**Plasmodium falciparum PGK (Phosphoglycerate kinase)**

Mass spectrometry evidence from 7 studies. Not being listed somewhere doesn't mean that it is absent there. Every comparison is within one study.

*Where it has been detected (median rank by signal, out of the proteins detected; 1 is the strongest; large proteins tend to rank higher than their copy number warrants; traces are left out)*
cultured cells  #21 of 3500 (3 studies, 6 to 51)
stage V gametocytes  #18 of 2300 (1 study)
ookinetes  #16 of 1400 (1 study)
asexual blood stage (Plasmodium falciparum with Homo sapiens)  #33 of 5900 (1 study)
gametocytes  #160 of 3300 (2 studies, 39 to 290)